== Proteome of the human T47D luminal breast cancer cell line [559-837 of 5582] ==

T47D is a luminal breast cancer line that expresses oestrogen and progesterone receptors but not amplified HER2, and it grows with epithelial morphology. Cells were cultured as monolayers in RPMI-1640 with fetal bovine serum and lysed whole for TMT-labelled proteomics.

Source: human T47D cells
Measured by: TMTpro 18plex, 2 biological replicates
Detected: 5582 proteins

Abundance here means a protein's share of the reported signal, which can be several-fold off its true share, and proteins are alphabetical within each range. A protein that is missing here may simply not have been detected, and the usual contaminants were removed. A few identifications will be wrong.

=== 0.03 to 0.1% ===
ABCF1 ATP-binding cassette sub-family F member 1
ABCF2 ATP-binding cassette sub-family F member 2
ACAT1 Acetyl-CoA acetyltransferase, mitochondrial
ACIN1 Apoptotic chromatin condensation inducer in the nucleus
ACO1 Cytoplasmic aconitate hydratase
ADH5 Alcohol dehydrogenase class-3
ADSS2 Adenylosuccinate synthetase isozyme 2
AFG3L2 Mitochondrial inner membrane m-AAA protease component AFG3L2
AHCTF1 Protein ELYS
AHNAK2 Protein AHNAK2
ANKFY1 Rabankyrin-5
ANKHD1 Ankyrin repeat and KH domain-containing protein 1
ANXA1 Annexin A1
AP1M2 AP-1 complex subunit mu-2
AP2B1 AP-2 complex subunit beta
AP2M1 AP-2 complex subunit mu
API5 Apoptosis inhibitor 5
ARFGEF2 Brefeldin A-inhibited guanine nucleotide-exchange protein 2
ARL3 ADP-ribosylation factor-like protein 3
ASNS Asparagine synthetase [glutamine-hydrolyzing]
ATAD1 Outer mitochondrial transmembrane helix translocase
ATL3 Atlastin-3
ATP13A1 Endoplasmic reticulum transmembrane helix translocase
ATP5PO ATP synthase peripheral stalk subunit OSCP, mitochondrial
ATP6V1A V-type proton ATPase catalytic subunit A
ATP6V1C1 V-type proton ATPase subunit C 1
BAG6 Large proline-rich protein BAG6
BLTP2 Bridge-like lipid transfer protein family member 2
BMS1 Ribosome biogenesis protein BMS1 homolog
BTAF1 TATA-binding protein-associated factor 172
BTF3 Transcription factor BTF3
BZW1 eIF5-mimic protein 2
CAPZA1 F-actin-capping protein subunit alpha-1
CBR1 Carbonyl reductase [NADPH] 1
CCAR1 Cell division cycle and apoptosis regulator protein 1
CCDC6 Coiled-coil domain-containing protein 6
CDK1 Cyclin-dependent kinase 1
CEBPZ CCAAT/enhancer-binding protein zeta
CHD4 Chromodomain-helicase-DNA-binding protein 4
CHERP Calcium homeostasis endoplasmic reticulum protein
CIP2A Protein CIP2A
CLPX ATP-dependent clpX-like chaperone, mitochondrial
COPS2 COP9 signalosome complex subunit 2
CORO1C Coronin-1C
CPT2 Carnitine O-palmitoyltransferase 2, mitochondrial
CRNKL1 Crooked neck-like protein 1
CSK Tyrosine-protein kinase CSK
CTSA Lysosomal protective protein
CUL1 Cullin-1
CUL4A Cullin-4A
CWF19L1 CWF19-like protein 1
DCTN1 Dynactin subunit 1
DCXR L-xylulose reductase
DDOST Dolichyl-diphosphooligosaccharide--protein glycosyltransferase 48 kDa subunit
DDX17 Probable ATP-dependent RNA helicase DDX17
DDX18 ATP-dependent RNA helicase DDX18
DDX5 Probable ATP-dependent RNA helicase DDX5
DECR1 2,4-dienoyl-CoA reductase [(3E)-enoyl-CoA-producing], mitochondrial
DEK Protein DEK
DHX16 Pre-mRNA-splicing factor ATP-dependent RNA helicase DHX16
DHX36 ATP-dependent DNA/RNA helicase DHX36
DIP2B Disco-interacting protein 2 homolog B
DIS3 Exosome complex exonuclease RRP44
DKC1 H/ACA ribonucleoprotein complex subunit DKC1
DLD Dihydrolipoyl dehydrogenase, mitochondrial
EHHADH Peroxisomal bifunctional enzyme
EIF3D Eukaryotic translation initiation factor 3 subunit D
EIF3J Eukaryotic translation initiation factor 3 subunit J
EIF3L Eukaryotic translation initiation factor 3 subunit L
EIF4B Eukaryotic translation initiation factor 4B
EIF5 Eukaryotic translation initiation factor 5
ELP1 Elongator complex protein 1
ERAP1 Endoplasmic reticulum aminopeptidase 1
ERLIN2 Erlin-2
ERP29 Endoplasmic reticulum resident protein 29
ESD S-formylglutathione hydrolase
ETFA Electron transfer flavoprotein subunit alpha, mitochondrial
EXOC1 Exocyst complex component 1
EXOC2 Exocyst complex component 2
EXOC7 Exocyst complex component 7
EXOSC10 Exosome complex component 10
FAH Fumarylacetoacetase
FAHD1 Oxaloacetate tautomerase FAHD1, mitochondrial
FAM120A Constitutive coactivator of PPAR-gamma-like protein 1
FAM83H Protein FAM83H
FANCI Fanconi anemia group I protein
FBP1 Fructose-1,6-bisphosphatase 1
FKBP15 FK506-binding protein 15
FKBP5 Peptidyl-prolyl cis-trans isomerase FKBP5
FOCAD Focadhesin
FTSJ3 pre-rRNA 2'-O-ribose RNA methyltransferase FTSJ3
FXR1 RNA-binding protein FXR1
FYTTD1 UAP56-interacting factor
G3BP1 Ras GTPase-activating protein-binding protein 1
GAK Cyclin-G-associated kinase
GARS1 Glycine--tRNA ligase
GATD3B Putative glutamine amidotransferase-like class 1 domain-containing protein 3B, mitochondrial
GEMIN4 Gem-associated protein 4
GET3 ATPase GET3
GGCT Gamma-glutamylcyclotransferase
GGH Gamma-glutamyl hydrolase
GLO1 Lactoylglutathione lyase
GNL3 Guanine nucleotide-binding protein-like 3
GOLGA2 Golgin subfamily A member 2
GOLGA4 Golgin subfamily A member 4
GPHN Gephyrin
GTF3C4 General transcription factor 3C polypeptide 4
H1-0 Histone H1.0
HADHB Trifunctional enzyme subunit beta, mitochondrial
HARS1 Histidine--tRNA ligase, cytoplasmic
HERC4 Probable E3 ubiquitin-protein ligase HERC4
HIP1R Huntingtin-interacting protein 1-related protein
HNRNPA2B1 Heterogeneous nuclear ribonucleoproteins A2/B1
HNRNPAB Heterogeneous nuclear ribonucleoprotein A/B
HNRNPF Heterogeneous nuclear ribonucleoprotein F
HNRNPL Heterogeneous nuclear ribonucleoprotein L
HNRNPR Heterogeneous nuclear ribonucleoprotein R
HNRNPUL1 Heterogeneous nuclear ribonucleoprotein U-like protein 1
HSPA14 Heat shock 70 kDa protein 14
HSPA4L Heat shock 70 kDa protein 4L
INPPL1 Phosphatidylinositol 3,4,5-trisphosphate 5-phosphatase 2
IQGAP3 Ras GTPase-activating-like protein IQGAP3
ITPR3 Inositol 1,4,5-trisphosphate-gated calcium channel ITPR3
IVD Isovaleryl-CoA dehydrogenase, mitochondrial
KIF4A Chromosome-associated kinesin KIF4A
KYAT3 Kynurenine--oxoglutarate transaminase 3
LGALS1 Galectin-1
LGALS3 Galectin-3
LIMA1 LIM domain and actin-binding protein 1
LONP1 Lon protease homolog, mitochondrial
MAN2A1 Alpha-mannosidase 2
MCM7 DNA replication licensing factor MCM7
MDH1 Malate dehydrogenase, cytoplasmic
MFN1 Mitofusin-1
MPI Mannose-6-phosphate isomerase
MSH2 DNA mismatch repair protein Msh2
MYEF2 Myelin expression factor 2
MYO1B Unconventional myosin-Ib
NAMPT Nicotinamide phosphoribosyltransferase
NAP1L1 Nucleosome assembly protein 1-like 1
NAPA Alpha-soluble NSF attachment protein
NARS1 Asparagine--tRNA ligase, cytoplasmic
NASP Nuclear autoantigenic sperm protein
NDUFS1 NADH-ubiquinone oxidoreductase 75 kDa subunit, mitochondrial
NEK9 Serine/threonine-protein kinase Nek9
NEMF Ribosome quality control complex subunit NEMF
NMD3 60S ribosomal export protein NMD3
NOC2L Nucleolar complex protein 2 homolog
NOP56 Nucleolar protein 56
NUP133 Nuclear pore complex protein Nup133
NUP214 Nuclear pore complex protein Nup214
PABPC4 Polyadenylate-binding protein 4
PAFAH1B1 Platelet-activating factor acetylhydrolase IB subunit beta
PAICS Bifunctional phosphoribosylaminoimidazole carboxylase/phosphoribosylaminoimidazole succinocarboxamide synthetase
PAPOLA Poly(A) polymerase alpha
PARN Poly(A)-specific ribonuclease PARN
PBRM1 Protein polybromo-1
PCID2 PCI domain-containing protein 2
PCK2 Phosphoenolpyruvate carboxykinase [GTP], mitochondrial
PDAP1 28 kDa heat- and acid-stable phosphoprotein
PDHA1 Pyruvate dehydrogenase E1 component subunit alpha, somatic form, mitochondrial
PDHB Pyruvate dehydrogenase E1 component subunit beta, mitochondrial
PEBP1 Phosphatidylethanolamine-binding protein 1
PFKL ATP-dependent 6-phosphofructokinase, liver type
PGAM5 Serine/threonine-protein phosphatase PGAM5, mitochondrial
PGM1 Phosphoglucomutase-1
PGP Glycerol-3-phosphate phosphatase
PHB2 Prohibitin-2
PICALM Phosphatidylinositol-binding clathrin assembly protein
PITRM1 Presequence protease, mitochondrial
PLAA Phospholipase A-2-activating protein
PLS3 Plastin-3
PNPT1 Polyribonucleotide nucleotidyltransferase 1, mitochondrial
POLD1 DNA polymerase delta catalytic subunit
PPA1 Inorganic pyrophosphatase
PPA2 Inorganic pyrophosphatase 2, mitochondrial
PPID Peptidyl-prolyl cis-trans isomerase D
PPL Periplakin
PPP2R1A Serine/threonine-protein phosphatase 2A 65 kDa regulatory subunit A alpha isoform
PRDX5 Peroxiredoxin-5, mitochondrial
PRPF19 Pre-mRNA-processing factor 19
PSMA1 Proteasome subunit alpha type-1
PSMA6 Proteasome subunit alpha type-6
PSMC1 26S proteasome regulatory subunit 4
PSMD12 26S proteasome non-ATPase regulatory subunit 12
PSMD4 26S proteasome non-ATPase regulatory subunit 4
PSMD5 26S proteasome non-ATPase regulatory subunit 5
PTBP1 Polypyrimidine tract-binding protein 1
PTCD3 Small ribosomal subunit protein mS39
PTGES2 Prostaglandin E synthase 2
PTGES3 Prostaglandin E synthase 3
PTGR2 Prostaglandin reductase 2
PTPA Serine/threonine-protein phosphatase 2A activator
PURB Transcriptional regulator protein Pur-beta
RAB14 Ras-related protein Rab-14
RAB5C Ras-related protein Rab-5C
RABGAP1 Rab GTPase-activating protein 1
RAD50 DNA repair protein RAD50
RBM28 RNA-binding protein 28
RBMX RNA-binding motif protein, X chromosome
RFC4 Replication factor C subunit 4
RIF1 Telomere-associated protein RIF1
RO60 RNA-binding protein RO60
RPL10 Large ribosomal subunit protein uL16
RPL13 Large ribosomal subunit protein eL13
RPL38 Large ribosomal subunit protein eL38
RPL9 Large ribosomal subunit protein uL6
RPLP1 Large ribosomal subunit protein P1
RPLP2 Large ribosomal subunit protein P2
RPN2 Dolichyl-diphosphooligosaccharide--protein glycosyltransferase subunit 2
RPS10 Small ribosomal subunit protein eS10
RPS15A Small ribosomal subunit protein uS8
RPS23 Small ribosomal subunit protein uS12
RPS25 Small ribosomal subunit protein eS25
RTCB RNA-splicing ligase RtcB homolog
SACM1L Phosphatidylinositol-3-phosphatase SAC1
SAMM50 Sorting and assembly machinery component 50 homolog
SARS1 Serine--tRNA ligase, cytoplasmic
SBNO1 Protein strawberry notch homolog 1
SCYL2 SCY1-like protein 2
SEC23B Protein transport protein Sec23B
SELENBP1 Methanethiol oxidase
SF3A1 Splicing factor 3A subunit 1
SF3A3 Splicing factor 3A subunit 3
SFPQ Splicing factor, proline- and glutamine-rich
SHOC2 Leucine-rich repeat protein SHOC-2
SKIC2 Superkiller complex protein 2
SKP1 S-phase kinase-associated protein 1
SLC25A11 Mitochondrial 2-oxoglutarate/malate carrier protein
SMARCA5 SWI/SNF-related matrix-associated actin-dependent regulator of chromatin subfamily A member 5
SMU1 WD40 repeat-containing protein SMU1
SNX1 Sorting nexin-1
SORD Sorbitol dehydrogenase
SRP68 Signal recognition particle subunit SRP68
SRPRB Signal recognition particle receptor subunit beta
SRSF1 Serine/arginine-rich splicing factor 1
SSRP1 FACT complex subunit SSRP1
STAM Signal transducing adapter molecule 1
STAT1 Signal transducer and activator of transcription 1-alpha/beta
STAT3 Signal transducer and activator of transcription 3
STAU1 Double-stranded RNA-binding protein Staufen homolog 1
STRAP Serine-threonine kinase receptor-associated protein
STT3A Dolichyl-diphosphooligosaccharide--protein glycosyltransferase subunit STT3A
SUPT5H Transcription elongation factor SPT5
TAOK3 Serine/threonine-protein kinase TAO3
TBC1D15 TBC1 domain family member 15
TBCE Tubulin-specific chaperone E
TBRG4 FAST kinase domain-containing protein 4
THUMPD3 tRNA (guanine(6)-N(2))-methyltransferase THUMP3
TJP2 Tight junction protein 2
TMBIM6 Bax inhibitor 1
TOR1B Torsin-1B
TRIP13 Pachytene checkpoint protein 2 homolog
TRNT1 CCA tRNA nucleotidyltransferase 1, mitochondrial
TSG101 Tumor susceptibility gene 101 protein
TUBA4A Tubulin alpha-4A chain
TXNDC5 Thioredoxin domain-containing protein 5
U2AF2 Splicing factor U2AF 65 kDa subunit
UBA2 SUMO-activating enzyme subunit 2
UBA6 Ubiquitin-like modifier-activating enzyme 6
UBAP2L Ubiquitin-associated protein 2-like
UBL4A Ubiquitin-like protein 4A
UBR5 E3 ubiquitin-protein ligase UBR5
UBTF Nucleolar transcription factor 1
UFL1 E3 UFM1-protein ligase 1
UMPS Uridine 5'-monophosphate synthase
UQCRC1 Cytochrome b-c1 complex subunit 1, mitochondrial
UQCRC2 Cytochrome b-c1 complex subunit 2, mitochondrial
USO1 General vesicular transport factor p115
USP15 Ubiquitin carboxyl-terminal hydrolase 15
USP24 Ubiquitin carboxyl-terminal hydrolase 24
VPS53 Vacuolar protein sorting-associated protein 53 homolog
WARS1 Tryptophan--tRNA ligase, cytoplasmic
WASHC5 WASH complex subunit 5
WDR36 WD repeat-containing protein 36
WDR75 WD repeat-containing protein 75
WFS1 Wolframin
ZER1 Protein zer-1 homolog
ZNF638 Zinc finger protein 638